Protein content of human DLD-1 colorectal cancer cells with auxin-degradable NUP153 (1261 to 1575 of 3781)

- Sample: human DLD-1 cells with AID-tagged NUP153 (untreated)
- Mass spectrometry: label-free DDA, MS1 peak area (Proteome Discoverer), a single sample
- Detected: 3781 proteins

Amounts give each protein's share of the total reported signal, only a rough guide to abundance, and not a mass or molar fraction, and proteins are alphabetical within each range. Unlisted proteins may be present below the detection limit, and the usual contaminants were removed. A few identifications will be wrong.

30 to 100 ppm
Symbol,Protein
AAK1,AP2-associated protein kinase 1
ABHD14B,Putative protein-lysine deacylase ABHD14B
ACADM,"Medium-chain specific acyl-CoA dehydrogenase, mitochondrial"
ACOX1,Peroxisomal acyl-coenzyme A oxidase 1
ACTBL2,Beta-actin-like protein 2
AK1,Adenylate kinase isoenzyme 1
ALDH5A1,"Succinate-semialdehyde dehydrogenase, mitochondrial"
ALDH6A1,"Methylmalonate-semialdehyde/malonate-semialdehyde dehydrogenase [acylating], mitochondrial"
ALG5,Dolichyl-phosphate beta-glucosyltransferase
AP3B1,AP-3 complex subunit beta-1
ARFIP2,Arfaptin-2
ARID1A,AT-rich interactive domain-containing protein 1A
ARL6IP1,ADP-ribosylation factor-like protein 6-interacting protein 1
ARPC1A,Actin-related protein 2/3 complex subunit 1A
ARPC5L,Actin-related protein 2/3 complex subunit 5-like protein
ASAH1,Acid ceramidase
ATOX1,Copper transport protein ATOX1
ATP2B1,Plasma membrane calcium-transporting ATPase 1
ATP2C1,Calcium-transporting ATPase type 2C member 1
ATP5MF,"ATP synthase F(0) complex subunit f, mitochondrial"
ATP5PF,"ATP synthase peripheral stalk subunit F6, mitochondrial"
ATP6V1E1,V-type proton ATPase subunit E 1
ATP6V1H,V-type proton ATPase subunit H
BAG3,BAG family molecular chaperone regulator 3
BCAS2,Pre-mRNA-splicing factor SPF27
BCCIP,BRCA2 and CDKN1A-interacting protein
BDH1,"D-beta-hydroxybutyrate dehydrogenase, mitochondrial"
BLVRA,Biliverdin reductase A
BOLA2,BolA-like protein 2
BOP1,Ribosome biogenesis protein BOP1
BUD31,Protein BUD31 homolog
CBR1,Carbonyl reductase [NADPH] 1
CCDC124,Coiled-coil domain-containing protein 124
CCDC6,Coiled-coil domain-containing protein 6
CD44,CD44 antigen
CD55,Complement decay-accelerating factor
CD99,CD99 antigen
CEBPZ,CCAAT/enhancer-binding protein zeta
CHMP4B,Charged multivesicular body protein 4b
CHTOP,Chromatin target of PRMT1 protein
CIAO1,Probable cytosolic iron-sulfur protein assembly protein CIAO1
CIAPIN1,Anamorsin
CLPX,"ATP-dependent clpX-like chaperone, mitochondrial"
COA4,"Cytochrome c oxidase assembly factor 4 homolog, mitochondrial"
COA7,Cytochrome c oxidase assembly factor 7
COPG2,Coatomer subunit gamma-2
COPS6,COP9 signalosome complex subunit 6
COPS8,COP9 signalosome complex subunit 8
COX7A2,"Cytochrome c oxidase subunit 7A2, mitochondrial"
CPNE1,Copine-1
CPSF2,Cleavage and polyadenylation specificity factor subunit 2
CPSF7,Cleavage and polyadenylation specificity factor subunit 7
CPT2,"Carnitine O-palmitoyltransferase 2, mitochondrial"
CRAT,Carnitine O-acetyltransferase
CRK,Adapter molecule crk
CSNK1A1,Casein kinase I isoform alpha
CSNK2A2,Casein kinase II subunit alpha'
CTBP1,C-terminal-binding protein 1
CTNNBL1,Beta-catenin-like protein 1
CUL3,Cullin-3
CUTA,Protein CutA
CYBA,Cytochrome b-245 light chain
CYFIP1,Cytoplasmic FMR1-interacting protein 1
CYP51A1,Lanosterol 14-alpha demethylase
CYRIB,CYFIP-related Rac1 interactor B
DAP3,Small ribosomal subunit protein mS29
DCPS,m7GpppX diphosphatase
DCXR,L-xylulose reductase
DDRGK1,DDRGK domain-containing protein 1
DDX47,Probable ATP-dependent RNA helicase DDX47
DFFA,DNA fragmentation factor subunit alpha
DHCR24,Delta(24)-sterol reductase
DHFR,Dihydrofolate reductase
DIS3,Exosome complex exonuclease RRP44
DLG1,Disks large homolog 1
DNTTIP2,Deoxynucleotidyltransferase terminal-interacting protein 2
DPYSL3,Dihydropyrimidinase-related protein 3
DYNC1LI2,Cytoplasmic dynein 1 light intermediate chain 2
EBNA1BP2,Probable rRNA-processing protein EBP2
EBP,"3-beta-hydroxysteroid-Delta(8),Delta(7)-isomerase"
ECHDC1,Ethylmalonyl-CoA decarboxylase
ECI1,"Enoyl-CoA delta isomerase 1, mitochondrial"
EDC3,Enhancer of mRNA-decapping protein 3
EIF2B3,Translation initiation factor eIF2B subunit gamma
EIF4E,Eukaryotic translation initiation factor 4E
EIF5A,Eukaryotic translation initiation factor 5A-1
ENOPH1,Enolase-phosphatase E1
ERLIN2,Erlin-2
EWSR1,RNA-binding protein EWS
FAM120A,Constitutive coactivator of PPAR-gamma-like protein 1
FAM3C,Protein FAM3C
FHL2,Four and a half LIM domains protein 2
FKBP8,Peptidyl-prolyl cis-trans isomerase FKBP8
FTH1,Ferritin heavy chain
FTSJ3,pre-rRNA 2'-O-ribose RNA methyltransferase FTSJ3
FXR1,RNA-binding protein FXR1
GALNT7,N-acetylgalactosaminyltransferase 7
GEMIN5,Gem-associated protein 5
GFUS,GDP-L-fucose synthase
GGCT,Gamma-glutamylcyclotransferase
GHITM,Growth hormone-inducible transmembrane protein
GNAI2,Guanine nucleotide-binding protein G(i) subunit alpha-2
GNG12,Guanine nucleotide-binding protein G(I)/G(S)/G(O) subunit gamma-12
GNG5,Guanine nucleotide-binding protein G(I)/G(S)/G(O) subunit gamma-5
GPD2,"Glycerol-3-phosphate dehydrogenase, mitochondrial"
GPS1,COP9 signalosome complex subunit 1
GTF2I,General transcription factor II-I
H3C1,Histone H3.1
HAT1,Histone acetyltransferase type B catalytic subunit
HDAC1,Histone deacetylase 1
HGS,Hepatocyte growth factor-regulated tyrosine kinase substrate
HIBADH,"3-hydroxyisobutyrate dehydrogenase, mitochondrial"
HIBCH,"3-hydroxyisobutyryl-CoA hydrolase, mitochondrial"
HMBS,Porphobilinogen deaminase
HNRNPLL,Heterogeneous nuclear ribonucleoprotein L-like
HP1BP3,Heterochromatin protein 1-binding protein 3
HSPBP1,Hsp70-binding protein 1
HTATIP2,Protein HTATIP2
HTATSF1,17S U2 SnRNP complex component HTATSF1
IDE,Insulin-degrading enzyme
IDH3G,"Isocitrate dehydrogenase [NAD] subunit gamma, mitochondrial"
IDI1,Isopentenyl-diphosphate Delta-isomerase 1
IGF2BP3,Insulin-like growth factor 2 mRNA-binding protein 3
IGF2R,Cation-independent mannose-6-phosphate receptor
IL18,Interleukin-18
IPO9,Importin-9
ISOC1,Isochorismatase domain-containing protein 1
KLC1,Kinesin light chain 1
KPNA1,Importin subunit alpha-5
KPNA6,Importin subunit alpha-7
KYAT3,Kynurenine--oxoglutarate transaminase 3
LAMP1,Lysosome-associated membrane glycoprotein 1
LIG1,DNA ligase 1
LIG3,DNA ligase 3
LMO7,LIM domain only protein 7
LSM12,Protein LSM12
LSM4,U6 snRNA-associated Sm-like protein LSm4
LSM5,U6 snRNA-associated Sm-like protein LSm5
LSR,Lipolysis-stimulated lipoprotein receptor
LYPLA1,Acyl-protein thioesterase 1
M6PR,Cation-dependent mannose-6-phosphate receptor
MAGT1,Dolichyl-diphosphooligosaccharide--protein glycosyltransferase subunit MAGT1
MAPK3,Mitogen-activated protein kinase 3
MAT2B,Methionine adenosyltransferase 2 subunit beta
MCCC2,"Methylcrotonoyl-CoA carboxylase beta chain, mitochondrial"
MCMBP,Mini-chromosome maintenance complex-binding protein
MCTS1,Malignant T-cell-amplified sequence 1
MEMO1,Protein MEMO1
MESD,LRP chaperone MESD
MIPEP,Mitochondrial intermediate peptidase
MMS19,MMS19 nucleotide excision repair protein homolog
MMUT,"Methylmalonyl-CoA mutase, mitochondrial"
MRPL39,Large ribosomal subunit protein mL39
MRPS9,Small ribosomal subunit protein uS9m
MT-ATP8,ATP synthase F(0) complex subunit 8
MTDH,Protein LYRIC
MYG1,MYG1 exonuclease
MYO1D,Unconventional myosin-Id
NAGK,N-acetyl-D-glucosamine kinase
NCAPG,Condensin complex subunit 3
NCLN,BOS complex subunit NCLN
NCOA5,Nuclear receptor coactivator 5
NDUFA10,"NADH dehydrogenase [ubiquinone] 1 alpha subcomplex subunit 10, mitochondrial"
NDUFA4,Cytochrome c oxidase subunit NDUFA4
NDUFA6,NADH dehydrogenase [ubiquinone] 1 alpha subcomplex subunit 6
NDUFA9,"NADH dehydrogenase [ubiquinone] 1 alpha subcomplex subunit 9, mitochondrial"
NDUFAB1,"Acyl carrier protein, mitochondrial"
NDUFAF2,NADH dehydrogenase [ubiquinone] 1 alpha subcomplex assembly factor 2
NDUFB10,NADH dehydrogenase [ubiquinone] 1 beta subcomplex subunit 10
NDUFS6,"NADH dehydrogenase [ubiquinone] iron-sulfur protein 6, mitochondrial"
NDUFS8,"NADH dehydrogenase [ubiquinone] iron-sulfur protein 8, mitochondrial"
NEK9,Serine/threonine-protein kinase Nek9
NHP2,H/ACA ribonucleoprotein complex subunit 2
NIF3L1,NIF3-like protein 1
NOL6,Nucleolar protein 6
NUCKS1,Nuclear ubiquitous casein and cyclin-dependent kinase substrate 1
NUDCD1,NudC domain-containing protein 1
NUP133,Nuclear pore complex protein Nup133
NUP205,Nuclear pore complex protein Nup205
OCIAD2,OCIA domain-containing protein 2
OCLN,Occludin
OGA,Protein O-GlcNAcase
PACSIN2,Protein kinase C and casein kinase substrate in neurons protein 2
PAFAH1B1,Platelet-activating factor acetylhydrolase IB subunit beta
PAIP1,Polyadenylate-binding protein-interacting protein 1
PARVA,Alpha-parvin
PBK,Lymphokine-activated killer T-cell-originated protein kinase
PCBD1,Pterin-4-alpha-carbinolamine dehydratase
PCNP,PEST proteolytic signal-containing nuclear protein
PDCD11,Protein RRP5 homolog
PDCD4,Programmed cell death protein 4
PDXDC1,Pyridoxal-dependent decarboxylase domain-containing protein 1
PELP1,"Proline-, glutamic acid- and leucine-rich protein 1"
PFDN5,Prefoldin subunit 5
PFKM,"ATP-dependent 6-phosphofructokinase, muscle type"
PFN2,Profilin-2
PGM3,Phosphoacetylglucosamine mutase
PHF5A,PHD finger-like domain-containing protein 5A
PICALM,Phosphatidylinositol-binding clathrin assembly protein
POLR1C,DNA-directed RNA polymerases I and III subunit RPAC1
POLR2C,DNA-directed RNA polymerase II subunit RPB3
POLR2E,"DNA-directed RNA polymerases I, II, and III subunit RPABC1"
PPIH,Peptidyl-prolyl cis-trans isomerase H
PPME1,Protein phosphatase methylesterase 1
PPP1R12A,Protein phosphatase 1 regulatory subunit 12A
PPP5C,Serine/threonine-protein phosphatase 5
PQBP1,Polyglutamine-binding protein 1
PRCP,Lysosomal Pro-X carboxypeptidase
PRPSAP2,Phosphoribosyl pyrophosphate synthase-associated protein 2
PSMD10,26S proteasome non-ATPase regulatory subunit 10
PTBP3,Polypyrimidine tract-binding protein 3
PTGES2,Prostaglandin E synthase 2
PTPA,Serine/threonine-protein phosphatase 2A activator
PTRH2,"Peptidyl-tRNA hydrolase 2, mitochondrial"
PXN,Paxillin
RAB27B,Ras-related protein Rab-27B
RAB3GAP1,Rab3 GTPase-activating protein catalytic subunit
RAB5A,Ras-related protein Rab-5A
RAB8A,Ras-related protein Rab-8A
RAD23B,UV excision repair protein RAD23 homolog B
RAP1GDS1,Rap1 GTPase-GDP dissociation stimulator 1
RBM10,RNA-binding protein 10
RBM12,RNA-binding protein 12
RBM17,Splicing factor 45
RBM22,Pre-mRNA-splicing factor RBM22
REEP5,Receptor expression-enhancing protein 5
REXO2,"Oligoribonuclease, mitochondrial"
RFC2,Replication factor C subunit 2
RFC3,Replication factor C subunit 3
RHOG,Rho-related GTP-binding protein RhoG
RHOT2,Mitochondrial Rho GTPase 2
RPRD1B,Regulation of nuclear pre-mRNA domain-containing protein 1B
RPS27L,Ribosomal protein eS27-like
RPS6KA1,Ribosomal protein S6 kinase alpha-1
RRP12,RRP12-like protein
RRS1,Ribosome biogenesis regulatory protein homolog
SACM1L,Phosphatidylinositol-3-phosphatase SAC1
SCAMP2,Secretory carrier-associated membrane protein 2
SCCPDH,Saccharopine dehydrogenase-like oxidoreductase
SCD,Stearoyl-CoA desaturase
SCRN1,Secernin-1
SDF2L1,Stromal cell-derived factor 2-like protein 1
SDHB,"Succinate dehydrogenase [ubiquinone] iron-sulfur subunit, mitochondrial"
SEC13,Protein SEC13 homolog
SEC23A,Protein transport protein Sec23A
SEC23IP,SEC23-interacting protein
SEC63,Translocation protein SEC63 homolog
SERPINB6,Serpin B6
SF3B4,Splicing factor 3B subunit 4
SF3B6,Splicing factor 3B subunit 6
SHTN1,Shootin-1
SLC25A11,Mitochondrial 2-oxoglutarate/malate carrier protein
SLC25A13,"Electrogenic aspartate/glutamate antiporter SLC25A13, mitochondrial"
SLC25A22,Mitochondrial glutamate carrier 1
SLC25A4,ADP/ATP translocase 1
SMAP,Small acidic protein
SMARCC1,SWI/SNF complex subunit SMARCC1
SMARCE1,SWI/SNF-related matrix-associated actin-dependent regulator of chromatin subfamily E member 1
SNRPB2,U2 small nuclear ribonucleoprotein B''
SNX3,Sorting nexin-3
SPTLC1,Serine palmitoyltransferase 1
SQOR,"Sulfide:quinone oxidoreductase, mitochondrial"
ST13,Hsc70-interacting protein
STX7,Syntaxin-7
SUMF2,Inactive C-alpha-formylglycine-generating enzyme 2
SUMO1,Small ubiquitin-related modifier 1
SUPT6H,Transcription elongation factor SPT6
SURF4,Surfeit locus protein 4
SYNGR2,Synaptogyrin-2
SYNJ2BP,Synaptojanin-2-binding protein
TBRG4,FAST kinase domain-containing protein 4
TCERG1,Transcription elongation regulator 1
TFG,Protein TFG
TFR2,Transferrin receptor protein 2
THOC2,THO complex subunit 2
THUMPD1,THUMP domain-containing protein 1
TIA1,Cytotoxic granule associated RNA binding protein TIA1
TIGAR,"Fructose-2,6-bisphosphatase TIGAR"
TIMM13,Mitochondrial import inner membrane translocase subunit Tim13
TIMM44,Mitochondrial import inner membrane translocase subunit TIM44
TIMM50,Mitochondrial import inner membrane translocase subunit TIM50
TK1,"Thymidine kinase, cytosolic"
TMCO1,Calcium load-activated calcium channel
TMED2,Transmembrane emp24 domain-containing protein 2
TMED7,Transmembrane emp24 domain-containing protein 7
TMEM109,Voltage-gated monoatomic cation channel TMEM109
TNKS1BP1,182 kDa tankyrase-1-binding protein
TOLLIP,Toll-interacting protein
TOMM6,Mitochondrial import receptor subunit TOM6 homolog
TOR1AIP2,Torsin-1A-interacting protein 2
TRMT112,Multifunctional methyltransferase subunit TRM112-like protein
TRMT6,tRNA (adenine(58)-N(1))-methyltransferase non-catalytic subunit TRM6
TSFM,"Elongation factor Ts, mitochondrial"
TSNAX,Translin-associated protein X
TSPAN8,Tetraspanin-8
TXLNA,Alpha-taxilin
UBA5,Ubiquitin-like modifier-activating enzyme 5
UBE2L3,Ubiquitin-conjugating enzyme E2 L3
UBTF,Nucleolar transcription factor 1
UBXN1,UBX domain-containing protein 1
UCHL3,Ubiquitin carboxyl-terminal hydrolase isozyme L3
UNC45A,Protein unc-45 homolog A
USP47,Ubiquitin carboxyl-terminal hydrolase 47
UTP4,U3 small nucleolar RNA-associated protein 4 homolog
UTRN,Utrophin
VTA1,Vacuolar protein sorting-associated protein VTA1 homolog
WDR3,WD repeat-containing protein 3
WDR43,WD repeat-containing protein 43
WDR77,Methylosome protein WDR77
WDR82,WD repeat-containing protein 82
YAP1,Transcriptional coactivator YAP1
ZFPL1,Zinc finger protein-like 1
ZFR,Zinc finger RNA-binding protein
ZNF207,BUB3-interacting and GLEBS motif-containing protein ZNF207
ZW10,Centromere/kinetochore protein zw10 homolog